wah-1 Worm AIF (Apoptosis inducing factor) Homolog in Caenorhabditis elegans

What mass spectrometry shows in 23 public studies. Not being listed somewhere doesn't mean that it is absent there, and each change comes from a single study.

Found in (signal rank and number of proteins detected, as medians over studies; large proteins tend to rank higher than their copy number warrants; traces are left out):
* young adult	#830 of 4900 (3 studies, 620 to 1300)
* whole organism	#960 of 4100 (6 studies, 820 to 1400)
* whole animal	#1100 of 5000 (3 studies, 1100 to 1700)
* gonad	#770 of 2500 (1 study)
* whole body	#1100 of 5100 (4 studies, 820 to 1600)
* dauer larva	#940 of 3100 (1 study)
* germline	#480 of 720 (1 study)
* larva	#1000 of 3300 (1 study)
* L4 larva	#800 of 1700 (1 study)
* adult worm	#1100 of 2100 (1 study)
* intestine	#1100 of 2100 (1 study)

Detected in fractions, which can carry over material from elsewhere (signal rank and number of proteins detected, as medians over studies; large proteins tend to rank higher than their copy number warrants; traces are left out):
* whole animal, polysomes	#160 of 2900 (1 study)
* whole animal, insoluble fraction	#740 of 3900 (1 study)

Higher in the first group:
* adult day 10 vs adult day 1, in single whole adult Caenorhabditis elegans worms: 1.8x (n=10)
* cisplatin (300 ug/ml, 6 h) vs untreated, in 1-day-old adult Caenorhabditis elegans wild-type worms: 1.4x (n=4)

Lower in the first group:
* day 6 vs day 0, wild type, in insoluble protein aggregates from Caenorhabditis elegans: 1.9x (n=3)

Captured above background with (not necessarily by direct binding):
* Sip1 pull-down vs pre-immune serum control, at 20 °C, in antiserum co-immunoprecipitations from lysate of mixed-stage Caenorhabditis elegans worms: quantified only in Sip1 20 °C (n=3)
* Hsp16.2 pull-down vs pre-immune serum control, at 20 °C, in antiserum co-immunoprecipitations from lysate of mixed-stage Caenorhabditis elegans worms: quantified only in Hsp16.2 20 °C (n=3)
* Sip1 pull-down vs pre-immune serum control, at 37 °C, in antiserum co-immunoprecipitations from lysate of mixed-stage Caenorhabditis elegans worms: quantified only in Sip1 37 °C (n=3)
* Hsp16.2 pull-down vs pre-immune serum control, at 37 °C, in antiserum co-immunoprecipitations from lysate of mixed-stage Caenorhabditis elegans worms: quantified only in Hsp16.2 37 °C (n=3)

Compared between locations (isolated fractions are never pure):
* gonad vs intestine, single-worm tissue, in Caenorhabditis elegans: 1.8x higher (n=6)